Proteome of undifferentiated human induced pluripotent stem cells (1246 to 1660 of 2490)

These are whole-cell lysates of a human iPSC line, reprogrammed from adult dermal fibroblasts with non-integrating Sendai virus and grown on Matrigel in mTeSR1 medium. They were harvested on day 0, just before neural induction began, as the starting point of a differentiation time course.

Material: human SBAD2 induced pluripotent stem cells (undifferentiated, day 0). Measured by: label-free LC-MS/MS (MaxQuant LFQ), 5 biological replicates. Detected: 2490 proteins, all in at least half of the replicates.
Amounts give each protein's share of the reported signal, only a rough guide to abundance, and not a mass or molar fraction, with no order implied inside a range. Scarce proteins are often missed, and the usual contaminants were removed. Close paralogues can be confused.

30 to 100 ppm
Gene name	Description
AAAS	Aladin
ABRACL	Costars family protein ABRACL
ACSL4	Long-chain-fatty-acid--CoA ligase 4
AGPS	Alkyldihydroxyacetonephosphate synthase, peroxisomal
AHCYL2	Adenosylhomocysteinase 3
AIMP2	Aminoacyl tRNA synthase complex-interacting multifunctional protein 2
ALDH3A2	Aldehyde dehydrogenase family 3 member A2
ANXA1	Annexin A1
ANXA11	Annexin A11
ANXA3	Annexin A3
ANXA7	Annexin A7
AP2M1	AP-2 complex subunit mu
AP3B1	AP-3 complex subunit beta-1
AP3D1	AP-3 complex subunit delta-1
APP	Amyloid-beta precursor protein
ARFGEF1	Brefeldin A-inhibited guanine nucleotide-exchange protein 1
ARGLU1	Arginine and glutamate-rich protein 1
ARID3B	AT-rich interactive domain-containing protein 3B
ARPC1B	Actin-related protein 2/3 complex subunit 1B
ARPC5	Actin-related protein 2/3 complex subunit 5
ASH2L	Set1/Ash2 histone methyltransferase complex subunit ASH2
ASMTL	Probable bifunctional dTTP/UTP pyrophosphatase/methyltransferase protein
ATP5ME	ATP synthase F(0) complex subunit e, mitochondrial
ATP5MK	ATP synthase F(0) complex subunit k, mitochondrial
BACC1	BPTF-associated chromatin complex component 1
BCAS2	Pre-mRNA-splicing factor SPF27
BDH2	Dehydrogenase/reductase SDR family member 6
BMS1	Ribosome biogenesis protein BMS1 homolog
BRD4	Bromodomain-containing protein 4
BRIX1	Ribosome biogenesis protein BRX1 homolog
BTF3L4	Transcription factor BTF3 homolog 4
BYSL	Bystin
BZW2	eIF5-mimic protein 1
CAPG	Macrophage-capping protein
CAPN1	Calpain-1 catalytic subunit
CCAR1	Cell division cycle and apoptosis regulator protein 1
CCDC168	Leucine-rich repeat transmembrane protein CCDC168
CCDC86	Coiled-coil domain-containing protein 86
CCNB1	G2/mitotic-specific cyclin-B1
CDH1	Cadherin-1
CECR2	Chromatin remodeling regulator CECR2
CENPV	Centromere protein V
CETN2	Centrin-2
CGNL1	Cingulin-like protein 1
CHAMP1	Chromosome alignment-maintaining phosphoprotein 1
CHLSN	Protein cholesin
CIRBP	Cold-inducible RNA-binding protein
CKMT1A	Creatine kinase U-type, mitochondrial
CLASP1	CLIP-associating protein 1
CLINT1	Clathrin interactor 1
CLNS1A	Methylosome subunit pICln
CLPTM1	Putative lipid scramblase CLPTM1
CLUH	Clustered mitochondria protein homolog
CNP	2',3'-cyclic-nucleotide 3'-phosphodiesterase
COPE	Coatomer subunit epsilon
COPS6	COP9 signalosome complex subunit 6
COPZ1	Coatomer subunit zeta-1
COX6C	Cytochrome c oxidase subunit 6C
COX7A2	Cytochrome c oxidase subunit 7A2, mitochondrial
CPSF1	Cleavage and polyadenylation specificity factor subunit 1
CPSF3	Cleavage and polyadenylation specificity factor subunit 3
CPSF7	Cleavage and polyadenylation specificity factor subunit 7
CRTAP	Cartilage-associated protein
CRYZ	Quinone oxidoreductase
CSNK2A2	Casein kinase II subunit alpha'
CSTB	Cystatin-B
CSTF1	Cleavage stimulation factor subunit 1
CSTF2	Cleavage stimulation factor subunit 2
CUL1	Cullin-1
CUL3	Cullin-3
CUL4B	Cullin-4B
CWC15	Spliceosome-associated protein CWC15 homolog
CYB5R3	NADH-cytochrome b5 reductase 3
CYP51A1	Lanosterol 14-alpha demethylase
CYRIB	CYFIP-related Rac1 interactor B
DAD1	Dolichyl-diphosphooligosaccharide--protein glycosyltransferase subunit DAD1
DBNL	Drebrin-like protein
DCAF13	DDB1- and CUL4-associated factor 13
DCTPP1	dCTP pyrophosphatase 1
DDAH1	N(G),N(G)-dimethylarginine dimethylaminohydrolase 1
DDAH2	Putative hydrolase DDAH2
DDX20	Probable ATP-dependent RNA helicase DDX20
DDX39A	ATP-dependent RNA helicase DDX39A
DDX47	Probable ATP-dependent RNA helicase DDX47
DECR1	2,4-dienoyl-CoA reductase [(3E)-enoyl-CoA-producing], mitochondrial
DFFA	DNA fragmentation factor subunit alpha
DIABLO	Diablo IAP-binding mitochondrial protein
DNAJB1	DnaJ homolog subfamily B member 1
DNMT1	DNA (cytosine-5)-methyltransferase 1
DNTTIP2	Deoxynucleotidyltransferase terminal-interacting protein 2
DSG2	Desmoglein-2
DSP	Desmoplakin
DTYMK	Thymidylate kinase
DYNLRB1/DYNLRB2	Dynein light chain roadblock-type 1
DYNLT1	Dynein light chain Tctex-type 1
EBNA1BP2	Probable rRNA-processing protein EBP2
ECI1	Enoyl-CoA delta isomerase 1, mitochondrial
EEF1E1	Eukaryotic translation elongation factor 1 epsilon-1
EHD4	EH domain-containing protein 4
EHMT1	Histone-lysine N-methyltransferase EHMT1
EHMT2	Histone-lysine N-methyltransferase EHMT2
EIF1	Eukaryotic translation initiation factor 1
ELAC2	Zinc phosphodiesterase ELAC protein 2
EMG1	Ribosomal RNA small subunit methyltransferase NEP1
EPHX1	Epoxide hydrolase 1
EPM2AIP1	EPM2A-interacting protein 1
ERO1A	ERO1-like protein alpha
ESRP1	Epithelial splicing regulatory protein 1
ETFB	Electron transfer flavoprotein subunit beta
EXOSC4	Exosome complex component RRP41
EXOSC6	Exosome complex component MTR3
FAF2	FAS-associated factor 2
FAM136A	Protein FAM136A
FAM3C	Protein FAM3C
FAM50A	Protein FAM50A
FAM98B	Protein FAM98B
FLNC	Filamin-C
FLOT1	Flotillin-1
FLOT2	Flotillin-2
FTSJ3	pre-rRNA 2'-O-ribose RNA methyltransferase FTSJ3
GALNT2	Polypeptide N-acetylgalactosaminyltransferase 2
GATD3	Glutamine amidotransferase-like class 1 domain-containing protein 3, mitochondrial
GET3	ATPase GET3
GFM1	Elongation factor G, mitochondrial
GFUS	GDP-L-fucose synthase
GGH	Gamma-glutamyl hydrolase
GIGYF2	GRB10-interacting GYF protein 2
GMFB	Glia maturation factor beta
GNAI3	Guanine nucleotide-binding protein G(i) subunit alpha-3
GNB2	Guanine nucleotide-binding protein G(I)/G(S)/G(T) subunit beta-2
GNL2	Nucleolar GTP-binding protein 2
GNPDA1	Glucosamine-6-phosphate deaminase 1
GORASP2	Golgi reassembly-stacking protein 2
GPT2	Alanine aminotransferase 2
GPX1	Glutathione peroxidase 1
GPX4	Phospholipid hydroperoxide glutathione peroxidase GPX4
GRHPR	Glyoxylate reductase/hydroxypyruvate reductase
GRN	Progranulin
GRPEL1	GrpE protein homolog 1, mitochondrial
GRSF1	G-rich sequence factor 1
GTF2F1	General transcription factor IIF subunit 1
GTPBP4	GTP-binding protein 4
GULP1	PTB domain-containing engulfment adapter protein 1
HBS1L	HBS1-like protein
HEXB	Beta-hexosaminidase subunit beta
HIBCH	3-hydroxyisobutyryl-CoA hydrolase, mitochondrial
HLA-C	HLA class I histocompatibility antigen, C alpha chain
HSBP1	Heat shock factor-binding protein 1
HSD17B12	Very-long-chain 3-oxoacyl-CoA reductase
HSPA2	Heat shock-related 70 kDa protein 2
HTATSF1	17S U2 SnRNP complex component HTATSF1
IMPA1	Inositol monophosphatase 1
ITGA6	Integrin alpha-6
IVD	Isovaleryl-CoA dehydrogenase, mitochondrial
IWS1	Protein IWS1 homolog
KIF11	Kinesin-like protein KIF11
KIF1A	Kinesin-like protein KIF1A
KIF2C	Kinesin-like protein KIF2C
KIF4A	Chromosome-associated kinesin KIF4A
KNOP1	Lysine-rich nucleolar protein 1
KPNA1	Importin subunit alpha-5
KYAT3	Kynurenine--oxoglutarate transaminase 3
LAS1L	Ribosomal biogenesis protein LAS1L
LBR	Delta(14)-sterol reductase LBR
LETM1	Mitochondrial proton/calcium exchanger protein
LIMA1	LIM domain and actin-binding protein 1
LIN28B	Protein lin-28 homolog B
LIN7C	Protein lin-7 homolog C
LPCAT1	Lysophosphatidylcholine acyltransferase 1
LRBA	Lipopolysaccharide-responsive and beige-like anchor protein
LRPAP1	Alpha-2-macroglobulin receptor-associated protein
LRRC40	Leucine-rich repeat-containing protein 40
LRRFIP1	Leucine-rich repeat flightless-interacting protein 1
LSM14A	Protein LSM14 homolog A
LSM3	U6 snRNA-associated Sm-like protein LSm3
LSM4	U6 snRNA-associated Sm-like protein LSm4
LSM5	U6 snRNA-associated Sm-like protein LSm5
LSM8	U6 snRNA-associated Sm-like protein LSm8
LSR	Lipolysis-stimulated lipoprotein receptor
LSS	Lanosterol synthase
LYAR	Cell growth-regulating nucleolar protein
M6PR	Cation-dependent mannose-6-phosphate receptor
MACROH2A1	Core histone macro-H2A.1
MAD1L1	Mitotic spindle assembly checkpoint protein MAD1
MAD2L1	Mitotic spindle assembly checkpoint protein MAD2A
MALSU1	Mitochondrial assembly of ribosomal large subunit protein 1
MAP1S	Microtubule-associated protein 1S
MAP2K1	Dual specificity mitogen-activated protein kinase kinase 1
MBD3	Methyl-CpG-binding domain protein 3
MCCC2	Methylcrotonoyl-CoA carboxylase beta chain, mitochondrial
MCMBP	Mini-chromosome maintenance complex-binding protein
METAP1	Methionine aminopeptidase 1
MFGE8	Lactadherin
MIX23	Protein MIX23
MMS19	MMS19 nucleotide excision repair protein homolog
MRE11	Double-strand break repair protein MRE11
MRPL11	Large ribosomal subunit protein uL11m
MRPS27	Small ribosomal subunit protein mS27
MRPS6	Small ribosomal subunit protein bS6m
MTA1	Metastasis-associated protein MTA1
MTA3	Metastasis-associated protein MTA3
MTPN	Myotrophin
MTX2	Metaxin-2
MYO1B	Unconventional myosin-Ib
MYO5A	Unconventional myosin-Va
NACC1	Nucleus accumbens-associated protein 1
NAE1	NEDD8-activating enzyme E1 regulatory subunit
NCAPD2	Condensin complex subunit 1
NCKAP1	Nck-associated protein 1
NCLN	BOS complex subunit NCLN
NCOA5	Nuclear receptor coactivator 5
NDUFA4	Cytochrome c oxidase subunit NDUFA4
NDUFA5	NADH dehydrogenase [ubiquinone] 1 alpha subcomplex subunit 5
NDUFA8	NADH dehydrogenase [ubiquinone] 1 alpha subcomplex subunit 8
NDUFAB1	Acyl carrier protein, mitochondrial
NDUFAF2	NADH dehydrogenase [ubiquinone] 1 alpha subcomplex assembly factor 2
NDUFB10	NADH dehydrogenase [ubiquinone] 1 beta subcomplex subunit 10
NDUFS3	NADH dehydrogenase [ubiquinone] iron-sulfur protein 3, mitochondrial
NDUFV1	NADH dehydrogenase [ubiquinone] flavoprotein 1, mitochondrial
NEDD8	Ubiquitin-like protein NEDD8
NELFA	Negative elongation factor A
NELFB	Negative elongation factor B
NHP2	H/ACA ribonucleoprotein complex subunit 2
NIPSNAP1	Protein NipSnap homolog 1
NME4	Nucleoside diphosphate kinase, mitochondrial
NOC2L	Nucleolar complex protein 2 homolog
NOP10	H/ACA ribonucleoprotein complex subunit 3
NSDHL	Sterol-4-alpha-carboxylate 3-dehydrogenase, decarboxylating
NSF	Vesicle-fusing ATPase
NT5DC1	5'-nucleotidase domain-containing protein 1
NTPCR	Cancer-related nucleoside-triphosphatase
NUDT1	Oxidized purine nucleoside triphosphate hydrolase
NUP107	Nuclear pore complex protein Nup107
NUP153	Nuclear pore complex protein Nup153
NUP160	Nuclear pore complex protein Nup160
NUP210	Nuclear pore membrane glycoprotein 210
NUP62	Nuclear pore glycoprotein p62
NXF1	Nuclear RNA export factor 1
NXN	Nucleoredoxin
OCIAD1	OCIA domain-containing protein 1
OCIAD2	OCIA domain-containing protein 2
OGA	Protein O-GlcNAcase
OXCT1	Succinyl-CoA:3-ketoacid coenzyme A transferase 1, mitochondrial
PACSIN2	Protein kinase C and casein kinase substrate in neurons protein 2
PAIP1	Polyadenylate-binding protein-interacting protein 1
PALS2	Protein PALS2
PCM1	Pericentriolar material 1 protein
PCYOX1	Prenylcysteine oxidase 1
PDCD10	Programmed cell death protein 10
PDCD11	Protein RRP5 homolog
PDCD6	Programmed cell death protein 6
PEA15	Astrocytic phosphoprotein PEA-15
PFDN1	Prefoldin subunit 1
PFKL	ATP-dependent 6-phosphofructokinase, liver type
PGM3	Phosphoacetylglucosamine mutase
PGP	Glycerol-3-phosphate phosphatase
PICALM	Phosphatidylinositol-binding clathrin assembly protein
PLRG1	Pleiotropic regulator 1
PMPCA	Mitochondrial-processing peptidase subunit alpha
POLR1C	DNA-directed RNA polymerases I and III subunit RPAC1
POLR2C	DNA-directed RNA polymerase II subunit RPB3
PPM1B	Protein phosphatase 1B
PPME1	Protein phosphatase methylesterase 1
PPP1CB	Serine/threonine-protein phosphatase PP1-beta catalytic subunit
PPP1CC	Serine/threonine-protein phosphatase PP1-gamma catalytic subunit
PPP1R8	Nuclear inhibitor of protein phosphatase 1
PPP6R3	Serine/threonine-protein phosphatase 6 regulatory subunit 3
PQBP1	Polyglutamine-binding protein 1
PRCP	Lysosomal Pro-X carboxypeptidase
PREP	Prolyl endopeptidase
PRKAR2A	cAMP-dependent protein kinase type II-alpha regulatory subunit
PRKRA	Interferon-inducible double-stranded RNA-dependent protein kinase activator A
PRPF31	U4/U6 small nuclear ribonucleoprotein Prp31
PRPF4	U4/U6 small nuclear ribonucleoprotein Prp4
PRRC2A	Protein PRRC2A
PSME1	Proteasome activator complex subunit 1
PSME2	Proteasome activator complex subunit 2
PSMG1	Proteasome assembly chaperone 1
PSPH	Phosphoserine phosphatase
PTCD3	Small ribosomal subunit protein mS39
PTK7	Inactive tyrosine-protein kinase 7
PTRH2	Peptidyl-tRNA hydrolase 2, mitochondrial
PUS7	Pseudouridylate synthase 7 homolog
PWP2	Periodic tryptophan protein 2 homolog
PXN	Paxillin
QDPR	Dihydropteridine reductase
QPRT	Nicotinate-nucleotide pyrophosphorylase [carboxylating]
RAB14	Ras-related protein Rab-14
RAB18	Ras-related protein Rab-18
RAB34	Ras-related protein Rab-34
RAB35	Ras-related protein Rab-35
RAB3GAP2	Rab3 GTPase-activating protein non-catalytic subunit
RAB5C	Ras-related protein Rab-5C
RAB8A	Ras-related protein Rab-8A
RAE1	mRNA export factor RAE1
RAP1GDS1	Rap1 GTPase-GDP dissociation stimulator 1
RAVER1	Ribonucleoprotein PTB-binding 1
RBM10	RNA-binding protein 10
RBM15	RNA-binding protein 15
RBM17	Splicing factor 45
RBX1	E3 ubiquitin-protein ligase RBX1
RCOR2	REST corepressor 2
RDH11	Retinol dehydrogenase 11
RECQL	ATP-dependent DNA helicase Q1
RFC3	Replication factor C subunit 3
RFC5	Replication factor C subunit 5
RIDA	2-iminobutanoate/2-iminopropanoate deaminase
RNPEP	Aminopeptidase B
RPA3	Replication protein A 14 kDa subunit
RPL38	Large ribosomal subunit protein eL38
RPS27L	Ribosomal protein eS27-like
RPS6KA1	Ribosomal protein S6 kinase alpha-1
RRM2	Ribonucleoside-diphosphate reductase subunit M2
RRP12	RRP12-like protein
RRP15	RRP15-like protein
RRP1B	Ribosomal RNA processing protein 1 homolog B
RRP9	U3 small nucleolar RNA-interacting protein 2
S100A10	Protein S100-A10
SACM1L	Phosphatidylinositol-3-phosphatase SAC1
SAFB2	Scaffold attachment factor B2
SARS2	Serine--tRNA ligase, mitochondrial
SDCBP	Syntenin-1
SEC22B	Vesicle-trafficking protein SEC22b
SEC62	Translocation protein SEC62
SEC63	Translocation protein SEC63 homolog
SEH1L	Nucleoporin SEH1
SELENOH	Selenoprotein H
SEPTIN10	Septin-10
SF3B4	Splicing factor 3B subunit 4
SF3B5	Splicing factor 3B subunit 5
SF3B6	Splicing factor 3B subunit 6
SKIC8	Superkiller complex protein 8
SLC38A2	Sodium-coupled neutral amino acid symporter 2
SLC7A3	Cationic amino acid transporter 3
SMAP	Small acidic protein
SMARCB1	SWI/SNF-related matrix-associated actin-dependent regulator of chromatin subfamily B member 1
SMARCD1	SWI/SNF-related matrix-associated actin-dependent regulator of chromatin subfamily D member 1
SMARCE1	SWI/SNF-related matrix-associated actin-dependent regulator of chromatin subfamily E member 1
SMNDC1	Survival of motor neuron-related-splicing factor 30
SMPDL3B	Acid sphingomyelinase-like phosphodiesterase 3b
SNRPE	Small nuclear ribonucleoprotein E
SNRPG/SNRPGP15	Small nuclear ribonucleoprotein G
SNX1	Sorting nexin-1
SPAG7	Sperm-associated antigen 7
SPATS2L	SPATS2-like protein
SPCS3	Signal peptidase complex subunit 3
SPTLC1	Serine palmitoyltransferase 1
SRP54	Signal recognition particle subunit SRP54
SRPK1	SRSF protein kinase 1
SRPRB	Signal recognition particle receptor subunit beta
SRRM1	Serine/arginine repetitive matrix protein 1
SRSF10	Serine/arginine-rich splicing factor 10
SRSF5	Serine/arginine-rich splicing factor 5
SSR1	Translocon-associated protein subunit alpha
STAT1	Signal transducer and activator of transcription 1-alpha/beta
STAT3	Signal transducer and activator of transcription 3
STX7	Syntaxin-7
SUPT6H	Transcription elongation factor SPT6
SURF4	Surfeit locus protein 4
TBC1D15	TBC1 domain family member 15
TBRG4	FAST kinase domain-containing protein 4
TECR	Very-long-chain enoyl-CoA reductase
TEX10	Testis-expressed protein 10
TFAM	Transcription factor A, mitochondrial
THOP1	Thimet oligopeptidase
THYN1	Thymocyte nuclear protein 1
TIMM50	Mitochondrial import inner membrane translocase subunit TIM50
TIMM8B	Mitochondrial import inner membrane translocase subunit Tim8 B
TK1	Thymidine kinase, cytosolic
TM9SF3	Transmembrane 9 superfamily member 3
TMED9	Transmembrane emp24 domain-containing protein 9
TMEM33	Transmembrane protein 33
TOMM6	Mitochondrial import receptor subunit TOM6 homolog
TOP2B	DNA topoisomerase 2-beta
TRANK1	TPR and ankyrin repeat-containing protein 1
TRIM24	Transcription intermediary factor 1-alpha
TRIP6	Thyroid receptor-interacting protein 6
TRMT112	Multifunctional methyltransferase subunit TRM112-like protein
TSFM	Elongation factor Ts, mitochondrial
TSPAN14	Tetraspanin-14
TSR1	Pre-rRNA-processing protein TSR1 homolog
TTC1	Tetratricopeptide repeat protein 1
TUBA1C	Tubulin alpha-1C chain
TUBA4A	Tubulin alpha-4A chain
TWF2	Twinfilin-2
UBA3	NEDD8-activating enzyme E1 catalytic subunit
UBA6	Ubiquitin-like modifier-activating enzyme 6
UBE2C	Ubiquitin-conjugating enzyme E2 C
UBE2S	Ubiquitin-conjugating enzyme E2 S
UBE2Z	Ubiquitin-conjugating enzyme E2 Z
UBXN1	UBX domain-containing protein 1
UBXN7	UBX domain-containing protein 7
UCHL3	Ubiquitin carboxyl-terminal hydrolase isozyme L3
UMPS	Uridine 5'-monophosphate synthase
UQCRFS1/UQCRFS1P1	Cytochrome b-c1 complex subunit Rieske, mitochondrial
VAT1L	Synaptic vesicle membrane protein VAT-1 homolog-like
VBP1	Prefoldin subunit 3
VPS29	Vacuolar protein sorting-associated protein 29
VPS4B	Vacuolar protein sorting-associated protein 4B
VTA1	Vacuolar protein sorting-associated protein VTA1 homolog
WDFY1	WD repeat and FYVE domain-containing protein 1
WDR36	WD repeat-containing protein 36
WDR77	Methylosome protein WDR77
WDR82	WD repeat-containing protein 82
WTAP	Pre-mRNA-splicing regulator WTAP
XPNPEP1	Xaa-Pro aminopeptidase 1
XPOT	Exportin-T
XRCC1	DNA repair protein XRCC1
YTHDC1	YTH domain-containing protein 1
YTHDF3	YTH domain-containing family protein 3
ZC3H15	Zinc finger CCCH domain-containing protein 15
ZC3H18	Zinc finger CCCH domain-containing protein 18
ZMYM2	Zinc finger MYM-type protein 2
ZNF462	Zinc finger protein 462
ZNF638	Zinc finger protein 638